## VTA1 Vacuolar protein sorting-associated protein VTA1 homolog, Homo sapiens (entries 1 to 239 of 957)

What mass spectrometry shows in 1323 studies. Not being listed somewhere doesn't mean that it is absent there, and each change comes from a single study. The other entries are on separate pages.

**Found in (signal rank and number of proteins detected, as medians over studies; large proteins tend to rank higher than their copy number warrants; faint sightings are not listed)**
VL-17A cells [rank 330 of 6100 (1 study)]
double-positive cells [rank 360 of 5800 (1 study)]
QBI-293 cells [rank 400 of 7000 (1 study)]
colon goblet cells [rank 400 of 6800 (1 study)]
neurons [rank 370 of 5800 (1 study)]
subplate [rank 150 of 830 (1 study)]
telencephalic organoids [rank 410 of 5900 (1 study)]
iPSC-derived dopaminergic neurons [rank 510 of 8800 (1 study)]
COR-L24 cells [rank 520 of 8500 (1 study)]
Huh-7 Lunet cells [rank 320 of 2700 (1 study)]
MFM223 and MDA-MB-231 cells [rank 530 of 6900 (1 study)]
SNU-475 cells [rank 210 of 1000 (1 study)]
transplanted colon organoids [rank 480 of 4700 (1 study)]
blood [rank 420 of 3400 (1 study)]
imBMEP-A cells [rank 430 of 3500 (1 study)]
articular chondrocytes [rank 650 of 7200 (1 study)]
Flp-In 293 cells [rank 680 of 7700 (1 study)]
HEK293 Flp-In cells [rank 720 of 8400 (1 study)]
mammary epithelial and breast cancer cell lines [rank 510 of 4300 (1 study)]
brain endothelial cells [rank 720 of 8500 (1 study)]
Merkel cell carcinoma xenograft tumor (Homo sapiens with Mus musculus) [rank 820 of 11000 (1 study)]
brain organoids (Homo sapiens with Oropouche virus) [rank 580 of 5200 (1 study)]
liver endothelial cells [rank 730 of 8400 (1 study)]
gingival fibroblasts (Homo sapiens with Human alphaherpesvirus 1) [rank 570 of 5200 (1 study)]
blood outgrowth endothelial cells [rank 730 of 8300 (1 study)]
prostate cancer cells [rank 680 of 7100 (3 studies, 540 to 2900)]
striatum [rank 240 of 840 (1 study)]
epidermis of skin equivalent [rank 500 of 3700 (1 study)]
SK-MEL-239 cells [rank 590 of 4700 (1 study)]
lung endothelial cells [rank 790 of 8500 (1 study)]
cardiac endothelial cells [rank 790 of 8400 (1 study)]
iPSC-derived midbrain dopaminergic neurons [rank 710 of 6800 (2 studies, 700 to 720)]
kidney endothelial cells [rank 800 of 8500 (1 study)]
hTERT RPE-1 cells [rank 750 of 7100 (3 studies, 690 to 2800)]
medulloblastoma tumor [rank 810 of 8300 (1 study)]
BEAS-2B cells [rank 640 of 5100 (2 studies, 590 to 690)]
hematopoietic stem cells [rank 530 of 3500 (1 study)]
colon cancer cells [rank 710 of 6100 (1 study)]
A431 cells [rank 710 of 6200 (4 studies, 440 to 2300)]
HEK293A cells [rank 600 of 4400 (1 study)]
iPSC-derived midbrain progenitor cells [rank 750 of 6700 (1 study)]
endothelial colony forming cells [rank 850 of 8300 (1 study)]
IMR-90 cells [rank 820 of 7500 (1 study)]
germinal vesicle oocytes [rank 740 of 6000 (1 study)]
KM12SM cells [rank 780 of 6700 (1 study)]
WaGa cells (Homo sapiens with Merkel cell polyomavirus) [rank 620 of 4200 (1 study)]
H1299 cells [rank 820 of 7300 (3 studies, 590 to 990)]
BLM cells [rank 850 of 7700 (1 study)]
2-cell embryo [rank 770 of 6100 (1 study)]
blood serum [rank 360 of 1300 (1 study)]
KM12C cells [rank 840 of 6800 (1 study)]
aortic smooth muscle cells [rank 740 of 5300 (1 study)]
1321N1 cells [rank 1100 of 11000 (1 study)]
ChiPS4 cells [rank 640 of 3900 (1 study)]
pancreas [rank 760 of 5400 (4 studies, 170 to 1600)]
NIH:OVCAR-3 cells [rank 740 of 4900 (1 study)]
OECM-1 cells [rank 870 of 6700 (1 study)]
urine [rank 450 of 1700 (8 studies, middle half 380 to 890)]
lymphoma cell lines [rank 1000 of 9100 (1 study)]
red blood cells [rank 320 of 840 (3 studies, 310 to 500)]
skin tumor [rank 880 of 6500 (1 study)]
infected red blood cells (Plasmodium falciparum with Homo sapiens) [rank 480 of 1900 (1 study)]
HCT-15 cells [rank 850 of 5900 (2 studies, 390 to 1300)]
choroid plexus organoids [rank 900 of 6300 (1 study)]
Ramos cells [rank 770 of 4500 (5 studies, 650 to 1300)]
blastocyst [rank 880 of 5800 (1 study)]
mesangial cells [rank 960 of 6800 (1 study)]
neural stem cells [rank 1100 of 8400 (2 studies, 1000 to 1200)]
BJ-5ta cells [rank 960 of 6400 (1 study)]
pluripotent stem cells [rank 900 of 5600 (1 study)]
OCI cells [rank 650 of 2900 (1 study)]
KYSE-270 cells [rank 1100 of 8300 (1 study)]
colorectal adenoma [rank 890 of 5200 (2 studies, 850 to 920)]
skin organoid epidermis [rank 1000 of 7100 (1 study)]
TT cells [rank 1100 of 8100 (1 study)]
3D intestinal model [rank 400 of 1100 (1 study)]
iPSC-derived neurons [rank 1000 of 6800 (6 studies, 380 to 4300)]
jejunal enterocytes [rank 980 of 6200 (1 study)]
cerebral organoids [rank 950 of 5700 (8 studies, middle half 630 to 1000)]
spleen [rank 710 of 3200 (1 study)]
LX-2 cells [rank 1100 of 7300 (2 studies, 720 to 1400)]
teratoma [rank 740 of 3400 (1 study)]
NCI-H1975 cells [rank 1100 of 7900 (1 study)]
AGS cells [rank 930 of 5300 (3 studies, 560 to 1000)]
temporal cortex [rank 890 of 4800 (2 studies, 750 to 1000)]
cortical organoids [rank 890 of 4800 (5 studies, 380 to 1500)]
NCI-H23 cells [rank 1000 of 6100 (2 studies, 670 to 1400)]
giant cell tumor of bone cells [rank 1100 of 7000 (1 study)]
SW1463 cells [rank 1200 of 8600 (1 study)]
CD8+ CAR-T cells [rank 1100 of 6400 (1 study)]
22Rv1 cells [rank 950 of 5100 (8 studies, middle half 840 to 1500)]
medial ganglionic eminence [rank 370 of 760 (1 study)]
jejunal mucosa [rank 1100 of 6400 (1 study)]
neural progenitor cells [rank 1100 of 6500 (4 studies, 520 to 1500)]
PeTa cells [rank 820 of 3700 (1 study)]
SKOV3-IP1 cells [rank 1100 of 6300 (1 study)]
induced neurons [rank 1000 of 5900 (5 studies, 900 to 1800)]
SU.86.86 cells [rank 1200 of 7900 (1 study)]
pelvis [rank 1000 of 5400 (1 study)]
NCI-H2030 cells [rank 1000 of 5600 (2 studies, 720 to 1300)]
SK-MEL-147 cells [rank 1200 of 8000 (1 study)]
SK-MEL-2 cells [rank 1100 of 6600 (1 study)]
astrocytes [rank 860 of 4000 (3 studies, 760 to 3600)]
NCI-H1650 cells [rank 790 of 3300 (1 study)]
trophectoderm-like cells [rank 1300 of 8600 (1 study)]
OVCAR-3 cells [rank 1200 of 7300 (3 studies, 1100 to 2100)]
AC16 cells [rank 1100 of 6500 (2 studies, 690 to 1500)]
HL-60 cells [rank 940 of 4600 (6 studies, 540 to 2400)]
cervical squamous cell carcinoma cells [rank 1100 of 6300 (1 study)]
MNT-1 cells [rank 1000 of 5800 (2 studies, 680 to 1400)]
microglia [rank 1200 of 7200 (1 study)]
HMEC-1 cells [rank 810 of 3300 (1 study)]
HEL cells [rank 1000 of 5500 (1 study)]
mobilized peripheral blood CD34+ cells [rank 1300 of 8300 (1 study)]
SNU-423 cells [rank 1100 of 6600 (1 study)]
cortical plate [rank 720 of 2600 (1 study)]
THP-1 macrophages [rank 890 of 4000 (10 studies, middle half 710 to 1300)]
jejunal enteroids [rank 1200 of 6700 (1 study)]
SiHa cells (Homo sapiens with Human papillomavirus type 16) [rank 890 of 3900 (1 study)]
SW620 cells [rank 1000 of 5000 (6 studies, 600 to 2400)]
vertebra [rank 1100 of 5700 (1 study)]
intestinal organoid monolayers (Homo sapiens with microbial community) [rank 1100 of 6300 (1 study)]
KM12L4a cells [rank 1100 of 5600 (1 study)]
B-ALL cells [rank 620 of 1800 (1 study)]
KURAMOCHI cells [rank 1000 of 5100 (1 study)]
middle temporal gyrus [rank 820 of 3200 (1 study)]
sensorimotor cortex [rank 820 of 3200 (1 study)]
Jurkat cells [rank 1100 of 5600 (19 studies, middle half 780 to 1300)]
amygdala [rank 600 of 1700 (1 study)]
Panc-1 cells [rank 1100 of 5600 (8 studies, middle half 760 to 1700)]
umbilical vein endothelial cells [rank 950 of 4100 (6 studies, 500 to 1500)]
LUHMES cells [rank 1000 of 4700 (2 studies, 940 to 1100)]
Huh7 xenograft tumor (Homo sapiens with Mus musculus) [rank 980 of 4400 (1 study)]
293T cells (Homo sapiens with Severe acute respiratory syndrome coronavirus 2) [rank 1300 of 7600 (1 study)]
patient-derived tumoroids [rank 1200 of 6600 (1 study)]
midbrain organoids [rank 990 of 4400 (2 studies, 470 to 1500)]
JHOC-5 cells [rank 1200 of 6900 (2 studies, 1200 to 1300)]
LS180 cells [rank 1600 of 11000 (1 study)]
skull [rank 970 of 4200 (2 studies, 810 to 1100)]
iPSC-derived astrocytes (Homo sapiens with JC polyomavirus) [rank 1300 of 7600 (1 study)]
293T cells [rank 1100 of 5400 (2 studies, 900 to 1300)]
SK-OV-3 cells [rank 940 of 3900 (5 studies, 840 to 1600)]
small intestine epithelium [rank 450 of 890 (1 study)]
pancreatic duct-like organoids [rank 1100 of 5200 (2 studies, 1000 to 1100)]
dentate gyrus [rank 1100 of 4900 (1 study)]
melanoma [rank 1300 of 7300 (3 studies, 840 to 3400)]
frontal lobe [rank 830 of 3000 (1 study)]
leukemic stem/progenitor cells [rank 1300 of 7800 (1 study)]
tumor-associated macrophages [rank 1000 of 4700 (2 studies, 880 to 1200)]
SH-SY5Y cells [rank 1300 of 7300 (14 studies, middle half 860 to 1700)]
EA.hy926 cells [rank 1400 of 7900 (2 studies, 650 to 2100)]
breast [rank 1000 of 4200 (4 studies, 230 to 3000)]
HGEK-16 gingival keratinocytes (Homo sapiens with Aggregatibacter aphrophilus with Aggregatibacter actinomycetemcomitans) [rank 890 of 3300 (1 study)]
SaOS-2 cells [rank 1300 of 7000 (1 study)]
LPS141 cells [rank 1300 of 6600 (1 study)]
medulloblastoma [rank 1400 of 7700 (2 studies, 790 to 1900)]
skeletal muscle myotubes [rank 910 of 3400 (2 studies, 720 to 1100)]
lentoid bodies [rank 1400 of 8700 (1 study)]
temporal lobe [rank 960 of 3800 (1 study)]
HGEK-16 gingival keratinocytes (Homo sapiens with Aggregatibacter actinomycetemcomitans) [rank 910 of 3300 (1 study)]
bone marrow mesenchymal progenitor cells [rank 930 of 3500 (1 study)]
LS1034 cells [rank 1400 of 7900 (1 study)]
monocyte-derived mature dendritic cells [rank 990 of 3900 (1 study)]
C3A cells [rank 930 of 3400 (1 study)]
dermal fibroblasts [rank 1200 of 5700 (9 studies, middle half 1100 to 1400)]
blood platelets [rank 910 of 3200 (3 studies, 580 to 1500)]
BT40 cells [rank 1100 of 4600 (1 study)]
MRC-5 cells (Homo sapiens with Simian adenovirus Y25 with Severe acute respiratory syndrome coronavirus 2) [rank 1200 of 5900 (1 study)]
reticulocytes [rank 550 of 1200 (1 study)]
IMR-32 cells [rank 900 of 3200 (1 study)]
HT-29 cells [rank 1400 of 7500 (5 studies, 1200 to 2400)]
CD4+ T cells [rank 1200 of 5200 (4 studies, 650 to 2900)]
SUP-T1 cells [rank 840 of 2700 (2 studies, 630 to 1000)]
NCI-H1568 cells [rank 1400 of 7200 (1 study)]
aortic endothelial cells [rank 1300 of 6100 (2 studies, 680 to 1900)]
C-33 A cells [rank 600 of 1400 (1 study)]
SK-MEL-28 cells [rank 1700 of 11000 (1 study)]
olfactory neuroepithelial cells [rank 880 of 2900 (1 study)]
BT-549 cells [rank 1200 of 5900 (4 studies, 700 to 2100)]
A1847 cells [rank 1100 of 4400 (1 study)]
BE(2)-C cells [rank 1200 of 5400 (2 studies, 810 to 1600)]
SCC61 cells [rank 940 of 3300 (1 study)]
cardiac fibroblasts [rank 930 of 3200 (2 studies, 620 to 1200)]
primary hepatocytes [rank 1200 of 4900 (3 studies, 970 to 1400)]
LNCaP cells [rank 1200 of 5000 (8 studies, middle half 910 to 1600)]
AML cells [rank 1300 of 5800 (4 studies, 830 to 1900)]
HSC-6 cells [rank 940 of 3200 (1 study)]
osteosarcoma cells [rank 1400 of 7100 (1 study)]
SCC-25 cells [rank 950 of 3300 (1 study)]
iPSC-derived microglia [rank 1300 of 6500 (3 studies, 1200 to 1900)]
white matter [rank 930 of 3100 (4 studies, 670 to 1500)]
HFFF2 cells [rank 1400 of 6700 (1 study)]
carotid atherosclerotic plaque [rank 1100 of 4400 (1 study)]
bone marrow mesenchymal stromal cells [rank 1200 of 4800 (2 studies, 1100 to 1200)]
HCC1937 cells [rank 1100 of 4100 (1 study)]
HGEK-16 gingival keratinocytes (Homo sapiens with Aggregatibacter aphrophilus) [rank 970 of 3300 (1 study)]
pericytes (Homo sapiens with Human immunodeficiency virus 1 with Severe acute respiratory syndrome coronavirus 2) [rank 1400 of 6500 (1 study)]
MelJuSo cells [rank 1200 of 5000 (2 studies, 940 to 1500)]
K562 cells [rank 1300 of 5900 (23 studies, middle half 1000 to 1700)]
HEK293T cells [rank 1200 of 5500 (42 studies, middle half 990 to 1500)]
3D intestinal model (Homo sapiens with Entamoeba histolytica) [rank 600 of 1200 (1 study)]
high-grade glioma [rank 1000 of 3500 (2 studies, 850 to 1100)]
KARPAS-45 cells [rank 980 of 3400 (1 study)]
ventricular zone [rank 860 of 2600 (1 study)]
U1 cells (Homo sapiens with Human immunodeficiency virus 1) [rank 1400 of 6400 (1 study)]
H4 neuroglioma cells [rank 1000 of 3500 (1 study)]
MD55A3 cells [rank 1500 of 7700 (1 study)]
OE19 cells [rank 980 of 3200 (1 study)]
U2OS cells [rank 1200 of 5000 (19 studies, middle half 860 to 1600)]
GAMG cells [rank 1400 of 7000 (2 studies)]
sputum [rank 810 of 2200 (2 studies, 430 to 1200)]
synovial fibroblasts [rank 1300 of 6000 (1 study)]
valve interstitial cells [rank 1500 of 7600 (1 study)]
MKL-1 cells (Homo sapiens with Merkel cell polyomavirus) [rank 1100 of 3900 (1 study)]
EBC-1 cells [rank 1400 of 7100 (1 study)]
A431/CCKBR cells [rank 1000 of 3500 (1 study)]
U251 cells [rank 1300 of 5400 (3 studies, 760 to 2400)]
pericytes (Homo sapiens with Severe acute respiratory syndrome coronavirus 2) [rank 1400 of 6500 (1 study)]
LN-18 cells [rank 820 of 2300 (1 study)]
HEK293 cells [rank 1300 of 5500 (52 studies, middle half 830 to 1700)]
AC16 cells (Homo sapiens with Severe acute respiratory syndrome coronavirus 2) [rank 1100 of 4400 (1 study)]
RD cells [rank 1500 of 7700 (2 studies, 1300 to 1800)]
prostate cancer organoids [rank 1500 of 7100 (1 study)]
iPSC-derived endothelial cells [rank 1400 of 6700 (1 study)]
HepAD38 cells [rank 1200 of 4400 (1 study)]
MDA-MB-415 cells [rank 1100 of 4000 (1 study)]
SK-N-BE(2)-C cells [rank 1200 of 4700 (1 study)]
frontal cortex [rank 1100 of 3900 (4 studies, 830 to 1900)]
THP-1 cells [rank 1200 of 4400 (20 studies, middle half 990 to 1500)]
induced pluripotent stem cells [rank 1500 of 7000 (20 studies, middle half 1200 to 2100)]
thymus [rank 980 of 3100 (1 study)]
tear fluid [rank 970 of 3000 (5 studies, 500 to 1600)]
hippocampal graft (Homo sapiens with Mus musculus) [rank 1500 of 7600 (1 study)]
cerebral cortex [rank 1200 of 4600 (6 studies, 290 to 1500)]
cerebellar cortex [rank 600 of 1100 (2 studies, 210 to 990)]
HepG2 cells [rank 1400 of 6000 (20 studies, middle half 880 to 1600)]
DU145 cells [rank 1400 of 6200 (2 studies, 1300 to 1500)]
CD4+CCR6+ T cells [rank 1300 of 5000 (1 study)]
HCT116 cells [rank 1300 of 5100 (34 studies, middle half 1100 to 1500)]